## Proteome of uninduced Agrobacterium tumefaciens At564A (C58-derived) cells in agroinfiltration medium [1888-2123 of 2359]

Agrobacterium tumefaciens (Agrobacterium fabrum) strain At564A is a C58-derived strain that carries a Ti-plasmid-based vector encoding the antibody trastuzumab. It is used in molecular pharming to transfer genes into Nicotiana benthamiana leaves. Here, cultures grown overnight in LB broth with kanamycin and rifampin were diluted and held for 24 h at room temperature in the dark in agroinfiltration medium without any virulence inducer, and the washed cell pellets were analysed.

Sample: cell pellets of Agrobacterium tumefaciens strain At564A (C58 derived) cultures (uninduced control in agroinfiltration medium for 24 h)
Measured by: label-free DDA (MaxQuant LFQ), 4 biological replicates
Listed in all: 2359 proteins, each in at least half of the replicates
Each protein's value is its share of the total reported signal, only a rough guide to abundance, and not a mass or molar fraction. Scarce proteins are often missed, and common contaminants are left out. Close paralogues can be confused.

| gene name | protein id | description | abundance (ppm) | seen in |
| --- | --- | --- | --- | --- |
| minE | Q8UAX0 | Cell division topological specificity factor | 29 | 4/4 |
| Atu3072 | Q7CRI7 | Peptide synthetase | 29 | 4/4 |
| Atu0246 | A9CKI3 | Acetyltransferase | 29 | 4/4 |
| Atu1252 | A9CJB8 | DUF1579 domain-containing protein | 28 | 4/4 |
| Atu2715 | A9CHG7 | VOC domain-containing protein | 28 | 4/4 |
| asg | Q7CRG0 | Asparaginase | 28 | 4/4 |
| Atu2451 | A9CHU0 | Transglycosylase SLT domain-containing protein | 28 | 4/4 |
| Atu3843 | Q7CTG0 | Uncharacterized protein | 28 | 4/4 |
| glsA | Q8UEA1 | Glutaminase | 28 | 4/4 |
| Atu1041 | A9CJK3 | Methyltransferase | 28 | 4/4 |
| Atu3683 | Q7CT27 | Peptide synthetase, siderophore biosynthesis protein | 28 | 4/4 |
| Atu0907 | A9CJR4 | Phosphinothricin acetyltransferase | 28 | 4/4 |
| impM | Q7CUN2 | Serine/threonine phosphoprotein phosphatase | 28 | 3/4 |
| Atu0898 | A9CJR9 | DUF930 domain-containing protein | 28 | 4/4 |
| Atu2395 | A9CHW7 | Metal dependent hydrolase | 28 | 4/4 |
| Atu1751 | Q7CYM0 | PNPLA domain-containing protein | 28 | 4/4 |
| Atu3461 | A9CF92 | Transcriptional regulator, GntR family | 28 | 4/4 |
| mraY | Q8UDM5 | Phospho-N-acetylmuramoyl-pentapeptide-transferase | 28 | 3/4 |
| Atu4257 | Q7CUG3 | ABC transporter, membrane spanning protein (Oligopeptide) | 28 | 4/4 |
| Atu2615 | Q7CWM5 | POTRA domain-containing protein | 27 | 4/4 |
| Atu0365 | A9CKC6 | DNA recombination protein RmuC homolog | 27 | 4/4 |
| Atu1998 | Q7CY40 | SnoaL-like domain-containing protein | 27 | 4/4 |
| Atu0893 | Q7D0F3 | ABC transporter, nucleotide binding/ATPase protein | 27 | 4/4 |
| Atu4447 | Q7CUZ5 | ABC transporter, substrate binding protein (Sorbitol) | 27 | 4/4 |
| Atu2252 | A9CI44 | DUF1285 domain-containing protein | 27 | 4/4 |
| Atu2158 | Q8UDG7 | DUF2393 domain-containing protein | 27 | 4/4 |
| Atu0654 | A9CK34 | Transcriptional regulator, LysR family | 27 | 4/4 |
| Atu3392 | A9CF50 | Methyltransferase | 27 | 4/4 |
| holB | Q7CZ44 | DNA polymerase III, delta prime subunit | 27 | 4/4 |
| cysA1 | Q8UH62 | Sulfate/thiosulfate import ATP-binding protein CysA 1 | 27 | 4/4 |
| Atu1472 | A9CJ15 | Hydrolase | 27 | 4/4 |
| Atu2011 | Q7CY30 | Endonuclease/exonuclease/phosphatase domain-containing protein | 27 | 4/4 |
| cobA | Q7CW90 | Uroporphyrin-III C-methyltransferase | 27 | 4/4 |
| greB | Q7CSS7 | Transcription elongation factor | 27 | 4/4 |
| mfpsA | A7TZT2 | Mannosylfructose-phosphate synthase | 27 | 4/4 |
| Atu0844 | Q7D0J7 | L,D-TPase catalytic domain-containing protein | 27 | 2/4 |
| Atu0691 | Q7D0X2 | PNPLA domain-containing protein | 26 | 4/4 |
| Atu1799 | A9CIL9 | Glycosyl transferase family 25 domain-containing protein | 26 | 4/4 |
| nodX | A9CGW1 | Sugar acetylase | 26 | 4/4 |
| pssA | Q7D020 | Phosphatidylserine synthase | 26 | 3/4 |
| Atu0643 | Q7D114 | DUF2207 domain-containing protein | 26 | 3/4 |
| Atu5406 | A9CL90 | Transcriptional regulator, GntR family | 26 | 4/4 |
| Atu3222 | A9CEV8 | ABC transporter, substrate binding protein (Ribose) | 26 | 4/4 |
| Atu2362 | A9CHY2 | S-methyltransferase | 26 | 4/4 |
| Atu4191 | Q7CU98 | Transcriptional regulator, GntR family | 26 | 2/4 |
| Atu2816 | A9CHB6 | Oxidoreductase | 26 | 4/4 |
| Atu3763 | Q7CT90 | Murein endopeptidase K | 26 | 3/4 |
| lgt | Q8UDB4 | Phosphatidylglycerol--prolipoprotein diacylglyceryl transferase | 26 | 4/4 |
| rutB | P58760 | Ureidoacrylate amidohydrolase RutB | 25 | 4/4 |
| Atu1561 | A9CIX6 | Mth938-like domain-containing protein | 25 | 3/4 |
| Atu2610 | A9CHK7 | FAD-dependent monooxygenase | 25 | 4/4 |
| celI | A9CEP2 | Uncharacterized protein | 25 | 4/4 |
| Atu3809 | Q7CTD1 | Oxidoreductase | 25 | 4/4 |
| Atu5445 | A9CL67 | Oxidoreductase | 25 | 4/4 |
| Atu3832 | A9CFR1 | Uncharacterized protein | 25 | 4/4 |
| Atu0635 | A9CK43 | DUF2007 domain-containing protein | 25 | 2/4 |
| Atu8175 | Q8U553 | Putative transmembrane protein, RNA-binding region RNP-1 (RNA recognition motif) | 25 | 4/4 |
| Atu4769 | Q7CVT8 | Cyclase | 25 | 4/4 |
| nrtC | A9CFU0 | ABC transporter, nucleotide binding/ATPase protein (Nitrate) | 25 | 4/4 |
| azoR | Q8UG34 | FMN-dependent NADH:quinone oxidoreductase | 25 | 4/4 |
| Atu5086 | Q7D3Y2 | non-specific serine/threonine protein kinase | 25 | 4/4 |
| Atu3423 | Q7CSF5 | Rrf2 family transcriptional regulator | 25 | 4/4 |
| Atu4428 | A9CGM5 | Amidohydrolase | 25 | 4/4 |
| mobB | A9CIR4 | Molybdopterin-guanine dinucleotide biosynthesis protein B | 25 | 3/4 |
| Atu4018 | Q7CTV5 | Histidine kinase | 25 | 4/4 |
| Atu0275 | A9CKG7 | Cys-tRNA(Pro)/Cys-tRNA(Cys) deacylase | 25 | 4/4 |
| Atu0397 | Q7D1J3 | Esterase | 24 | 4/4 |
| Atu2629 | Q8U533 | Polysaccharide biosynthesis protein GumN | 24 | 4/4 |
| Atu1818 | Q8UEE2 | Uncharacterized protein | 24 | 4/4 |
| Atu1254 | Q8UFZ0 | Transcriptional regulator, ArsR family | 24 | 4/4 |
| purR | A9CGT8 | Transcriptional regulator, LacI family | 24 | 4/4 |
| Atu0402 | Q7D1J0 | Acetyl xylan esterase domain-containing protein | 24 | 4/4 |
| ptlC | PFCTLC | PFTLC A | 24 | 4/4 |
| Atu2375 | Q7CX76 | UDP-hexose transferase | 24 | 3/4 |
| Atu0675 | A9CK21 | Uncharacterized protein | 24 | 3/4 |
| cycL | Q7D083 | Cytochrome c-type biogenesis protein | 24 | 4/4 |
| Atu0257 | Q7D1U5 | Serine/threonine protein phosphatase | 24 | 4/4 |
| gpsA | Q8UC48 | Glycerol-3-phosphate dehydrogenase [NAD(P)+] | 24 | 4/4 |
| nifU | Q7CYM1 | NIFU-like protein | 24 | 4/4 |
| Atu4880 | Q7CW43 | Transcriptional regulator, AraC family | 24 | 4/4 |
| ftsE | A9CFF8 | Cell division ATP-binding protein | 23 | 4/4 |
| Atu3347 | A9CF18 | Oxidoreductase | 23 | 4/4 |
| Atu2339 | A9CHZ3 | DUF403 domain-containing protein | 23 | 4/4 |
| Atu2322 | A9CI05 | Calcineurin-like phosphoesterase domain-containing protein | 23 | 4/4 |
| ctpE | A9CKJ6 | Components of type IV pilus | 23 | 2/4 |
| Atu2824 | A9CHB4 | Heparinase II/III-like C-terminal domain-containing protein | 23 | 4/4 |
| Atu4674 | Q7CVJ9 | Transcriptional regulator, GntR family | 23 | 4/4 |
| folP | A9CJ69 | Dihydropteroate synthase | 23 | 4/4 |
| Atu4787 | Q7CVV5 | Inositol monophosphatase family protein | 23 | 4/4 |
| Atu2565 | Q7CWR8 | Peptidase T4 | 23 | 4/4 |
| betC | A9CGY3 | Choline sulfatase | 23 | 4/4 |
| Atu0886 | A9CJS5 | DJ-1/PfpI domain-containing protein | 23 | 4/4 |
| mcpA | Q7D1K2 | Methyl-accepting chemotaxis protein | 23 | 4/4 |
| Atu2787 | Q8UBR3 | DUF1737 domain-containing protein | 23 | 4/4 |
| Atu3348 | Q7CS83 | Xylose isomerase-like TIM barrel domain-containing protein | 23 | 4/4 |
| trkA | A9CJ22 | Potassium uptake protein | 23 | 4/4 |
| atrA | Q7D3V2 | Transcriptional regulator, GntR family | 23 | 4/4 |
| Atu4685 | Q7CVK9 | Transcriptional regulator, LacI family | 23 | 4/4 |
| dpe | A9CH28 | D-psicose 3-epimerase | 23 | 4/4 |
| Atu5287 | A9CLF0 | General stress protein 17M-like domain-containing protein | 23 | 4/4 |
| Atu3926 | Q7CTM9 | Translation initiation inhibitor | 23 | 4/4 |
| smpB | Q8UGL2 | SsrA-binding protein | 22 | 4/4 |
| Atu3970 | Q7CTR4 | ABC transporter, nucleotide binding/ATPase protein (Sugar) | 22 | 4/4 |
| dlhH | Q7D128 | Carboxymethylenebutenolidase | 22 | 4/4 |
| Atu2584 | A9CHM2 | Polysaccharide deacetylase | 22 | 4/4 |
| Atu1001 | A9CJL4 | DAGKc domain-containing protein | 22 | 4/4 |
| Atu3375 | A9CF37 | ABC transporter, substrate binding protein (Peptide) | 22 | 4/4 |
| Atu0621 | A9CK48 | MFS permease | 22 | 4/4 |
| hpaG | A9CGV3 | 2-hydroxyhepta-2,4-diene-1, 7-dioate isomerase/5-carboxymethyl-2-oxo-hex-3-ene-1, 7-dioate decarboxylase | 22 | 3/4 |
| mutT | Q7CT57 | MutT/nudix family protein | 22 | 4/4 |
| Atu0128 | A9CKN8 | ABC transporter, membrane spanning protein (Sugar/ribonucleotide) | 22 | 4/4 |
| panC | Q8UA92 | Pantothenate synthetase | 22 | 4/4 |
| Atu0802 | A9CJV5 | VOC domain-containing protein | 22 | 3/4 |
| rimJ | A9CJW6 | Ribosomal-protein (S5)-alanine N-acetyltransferase | 22 | 3/4 |
| Atu4071 | A9CG10 | DUF2332 domain-containing protein | 22 | 4/4 |
| Atu0536 | Q8UHX2 | UPF0262 protein Atu0536 | 22 | 4/4 |
| Atu2384 | A9CHX2 | Transcriptional regulator, TetR family | 22 | 4/4 |
| Atu4317 | Q7CUM0 | Transcriptional regulator, TetR family | 22 | 3/4 |
| ispA | Q7CWE5 | Geranyltranstransferase | 22 | 4/4 |
| Atu3475 | A9CFA1 | Acetyl-CoA C-acetyltransferase | 22 | 4/4 |
| Atu4452 | A9CGP3 | Hydrolase | 22 | 4/4 |
| impK | Q7CUN4 | OmpA-like porin | 21 | 4/4 |
| folA | A9CIC8 | Dihydrofolate reductase | 21 | 4/4 |
| Atu4780 | Q7CVU8 | PhnA-like protein | 21 | 4/4 |
| Atu0864 | A9CJT4 | Oxidoreductase | 21 | 4/4 |
| bdhA | Q7CXD5 | D-beta-hydroxybutyrate dehydrogenase | 21 | 4/4 |
| Atu2391 | A9CHW9 | ABC transporter, substrate binding protein (Nitrate/sulfonate/taurine/bicarbonate) | 21 | 4/4 |
| Atu3794 | Q7CTB6 | Transcriptional regulator, FadR/GntR family | 21 | 3/4 |
| Atu2245 | Q7CXJ0 | Na+/Pi-cotransporter | 21 | 3/4 |
| tatC | A9CIR3 | Sec-independent protein translocase protein TatC | 21 | 4/4 |
| pemK | Q7D0B1 | PemK protein | 21 | 3/4 |
| Atu1986 | Q7CY49 | Two component sensor kinase | 21 | 4/4 |
| divK | Q7CZK0 | Two component response regulator | 21 | 4/4 |
| Atu3124 | A9CEQ1 | Uncharacterized protein | 21 | 4/4 |
| hutC | Q7CTC1 | Transcriptional regulator, GntR family | 21 | 4/4 |
| Atu8119 | Q8U5M3 | PRC-barrel domain-containing protein | 21 | 4/4 |
| rsmG | Q8UBM1 | Ribosomal RNA small subunit methyltransferase G | 20 | 4/4 |
| moaC | Q8UER6 | Cyclic pyranopterin monophosphate synthase | 20 | 4/4 |
| Atu0722 | Q7D0U4 | Glycosyl transferase | 20 | 3/4 |
| Atu2773 | A9CHD2 | Polysaccharide deacetylase | 20 | 2/4 |
| Atu2453 | Q7CX09 | Aromatic compounds dioxygenase | 20 | 2/4 |
| fadD | A9CKB2 | Long-chain-fatty-acid-CoA-ligase | 20 | 4/4 |
| Atu4161 | A9CG62 | Anti-sigma factor NepR domain-containing protein | 20 | 4/4 |
| flgG | Q44338 | Flagellar basal-body rod protein FlgG | 20 | 4/4 |
| Atu1647 | Q7CYT6 | ABC transporter, membrane spanning protein | 20 | 4/4 |
| Atu1788 | Q7CYI9 | Transcriptional regulator, GntR family | 20 | 4/4 |
| Atu0335 | Q7D1N8 | LPS export ABC transporter periplasmic protein LptC | 20 | 4/4 |
| cobC | A9CHB9 | Cobalamin biosynthetic protein | 20 | 4/4 |
| Atu3678 | Q7CT22 | Putative siderophore biosynthesis protein | 20 | 4/4 |
| Atu8130 | Q8U5K0 | TIGR02186 family protein | 20 | 4/4 |
| rbsA | Q7CUM3 | ABC transporter, nucleotide binding/ATPase protein (Ribose) | 20 | 4/4 |
| Atu3842 | A9CFR5 | Peptidase M10 metallopeptidase domain-containing protein | 20 | 4/4 |
| Atu0987 | A9CJM2 | DNA polymerase | 20 | 4/4 |
| Atu4658 | Q7CVI6 | Uncharacterized protein | 19 | 4/4 |
| msrP | P58770 | Protein-methionine-sulfoxide reductase catalytic subunit MsrP | 19 | 4/4 |
| Atu3633 | A9CFH0 | CobW C-terminal domain-containing protein | 19 | 4/4 |
| Atu1805 | A9CIL4 | BON domain-containing protein | 19 | 4/4 |
| flaF | A9CK65 | FLAF protein | 19 | 4/4 |
| Atu2261 | Q7CXH7 | GST C-terminal domain-containing protein | 19 | 4/4 |
| Atu0025 | A9CKS8 | Nucleotidyl transferase domain-containing protein | 19 | 4/4 |
| nodN | A9CG11 | Nodulation protein N | 19 | 4/4 |
| yejE | Q7D203 | Peptidoglycan transport system permease protein YejE | 19 | 4/4 |
| miaA | P0A3Q5 | tRNA dimethylallyltransferase | 19 | 4/4 |
| Atu3509 | A9CFB5 | DUF1178 domain-containing protein | 19 | 4/4 |
| Atu0925 | Q8UGW0 | DUF1254 domain-containing protein | 19 | 4/4 |
| Atu2267 | A9CI38 | DUF1109 family protein | 19 | 4/4 |
| Atu3861 | Q7CTH0 | Acyl-CoA hydrolase | 19 | 4/4 |
| Atu8085 | Q8U5I8 | Secreted protein | 19 | 4/4 |
| Atu0781 | Q8UHA2 | UPF0301 protein Atu0781 | 18 | 3/4 |
| Atu1422 | A9CJ34 | Transcriptional regulator, MarR family | 18 | 4/4 |
| Atu0855 | Q7D0I6 | VOC domain-containing protein | 18 | 4/4 |
| Atu3241 | Q7CRZ2 | Dehydrogenase | 18 | 3/4 |
| Atu4691 | A9CH04 | 2-hydroxyacid dehydrogenase | 18 | 4/4 |
| Atu3675 | A9CFI7 | Peptide synthetase, siderophore biosynthesis protein | 18 | 4/4 |
| impG | A9CGG3 | Type VI secretion system baseplate subunit TssF | 18 | 4/4 |
| Atu2370 | A9CHX7 | Glycosyltransferase family 2 protein | 18 | 2/4 |
| Atu3178 | A9CET7 | ABC transporter, substrate binding protein | 18 | 4/4 |
| Atu4535 | Q7CV72 | ABC transporter, substrate binding protein (Amino acid) | 18 | 4/4 |
| deoB | Q8UJ04 | Phosphopentomutase | 18 | 4/4 |
| Atu4826 | Q7CVZ2 | ABC transporter, substrate binding protein | 18 | 4/4 |
| Atu3936 | Q7CTN6 | Transcriptional regulator, GntR family | 18 | 3/4 |
| Atu3505 | Q7CSM7 | Enoyl-CoA hydratase | 18 | 3/4 |
| Atu1358 | A9CJ67 | Phosphohistidine phosphatase | 18 | 4/4 |
| cscA | A9CJP5 | Sucrose hydrolase | 18 | 4/4 |
| fecE | A9CF46 | ABC transporter, nucleotide binding/ATPase protein (Iron) | 18 | 4/4 |
| Atu0024 | A9CKS9 | PD-(D/E)XK endonuclease-like domain-containing protein | 18 | 3/4 |
| blh | Q8UAA9 | Beta-lactamase hydrolase-like protein | 18 | 4/4 |
| speF | Q7CRV2 | Ornithine decarboxylase | 18 | 4/4 |
| soxD | A9CGE8 | Sarcosine oxidase delta subunit | 17 | 3/4 |
| hmgL | Q7CSK6 | Hydroxymethylglutaryl-CoA lyase | 17 | 2/4 |
| Atu8165 | Q8U582 | Heat shock protein HspQ | 17 | 4/4 |
| fnrN | A9CIV6 | Transcriptional activator, Crp family | 17 | 4/4 |
| Atu5354 | Q7D3A2 | Autotransporting virulence factor family member | 17 | 4/4 |
| motA | Q44456 | Motility protein A | 17 | 4/4 |
| dgk | A9CIH6 | Diacylglycerol kinase | 17 | 2/4 |
| attT | Q7D3T5 | Acetyltransferase | 17 | 4/4 |
| ade2 | Q7CUX4 | Adenine deaminase 2 | 17 | 4/4 |
| pcaH | Q7CV77 | Protocatechuate 3,4-dioxygenase beta chain | 17 | 2/4 |
| aglR | Q7D157 | Transcriptional regulator repressor | 16 | 4/4 |
| Atu4676 | Q7CVK1 | Delta(1)-pyrroline-2-carboxylate reductase | 16 | 4/4 |
| cobB | Q8UBQ8 | Hydrogenobyrinate a,c-diamide synthase | 16 | 3/4 |
| Atu1312 | Q7CZI9 | Type II toxin-antitoxin system ParD family antitoxin | 16 | 3/4 |
| Atu2738 | A9CHF5 | Nucleoside-diphosphate-sugar epimerase | 16 | 4/4 |
| Atu2611 | Q7CWM8 | Phosphatidic acid phosphatase type 2/haloperoxidase domain-containing protein | 16 | 3/4 |
| Atu8129 | Q8U5K1 | SCP domain-containing protein | 16 | 4/4 |
| Atu0212 | Q7D1Y2 | Uncharacterized protein | 16 | 4/4 |
| Atu1906 | A9CIG7 | Transport permease protein | 16 | 4/4 |
| Atu5385 | Q7D380 | Fido domain-containing protein | 16 | 4/4 |
| Atu4123 | A9CG38 | ABC transporter, substrate binding protein (Branched chain amino acid) | 16 | 4/4 |
| Atu1707 | A9CIR2 | Segregation and condensation protein B | 16 | 4/4 |
| Atu4654 | A9CGY7 | ABC transporter, substrate binding protein (Sugar) | 16 | 4/4 |
| wbbL | A9CGW5 | Glycosyltransferase | 16 | 4/4 |
| Atu2609 | A9CHK8 | Transcriptional regulator, ROK family | 16 | 4/4 |
| sdhX | A9CGI4 | Dehydrogenase/reductase | 16 | 4/4 |
| glcE | Q7D0Z3 | Glycolate oxidase subunit | 16 | 4/4 |
| Atu3242 | A9CEW8 | ThuA-like domain-containing protein | 16 | 4/4 |
| Atu2259 | A9CI41 | MFS permease | 15 | 4/4 |
| gpmB | A9CJY0 | Phosphoglycerate mutase | 15 | 4/4 |
| exoQ | A9CF04 | Exopolysaccharide production protein | 15 | 4/4 |
| Atu3925 | A9CFU4 | FAD-dependent pyridine nucleotide-disulfide oxidoreductase | 15 | 4/4 |
| Atu4504 | Q7CV45 | Transcriptional regulator, MarR family | 15 | 2/4 |
| hrpB | Q7D2A3 | Helicase | 15 | 4/4 |
| zur | A9CIZ4 | Ferric uptake regulation protein | 15 | 3/4 |
| Atu2452 | A9CHT9 | Dienelactone hydrolase domain-containing protein | 15 | 4/4 |
| Atu3545 | A9CFD3 | Uncharacterized protein | 15 | 4/4 |
| Atu1056 | Q7D024 | TIGR02301 family protein | 15 | 3/4 |
| Atu1533 | Q7CZ14 | Glyoxalase/bleomycin resistance protein/dioxygenase superfamily protein | 15 | 4/4 |
| moaE | A9CJG6 | Molybdopterin converting factor, large subunit | 15 | 4/4 |
| fadL | Q7CYP2 | Long-chain fatty acid transport protein | 15 | 4/4 |
| rrpX | Q7CYU6 | Two component response regulator | 15 | 2/4 |
| telA | Q7CWV1 | Protelomerase | 15 | 4/4 |
| Atu1785 | A9CIM7 | Acetyltransferase | 15 | 3/4 |
| Atu3591 | Q7CSV2 | Short chain dehydrogenase | 15 | 4/4 |
| Atu1044 | A9CJK1 | DUF2339 domain-containing protein | 15 | 4/4 |
| Atu0388 | A9CKB9 | Two component sensor kinase | 15 | 2/4 |
| exbD | A9CKM9 | Biopolymer transport protein | 15 | 4/4 |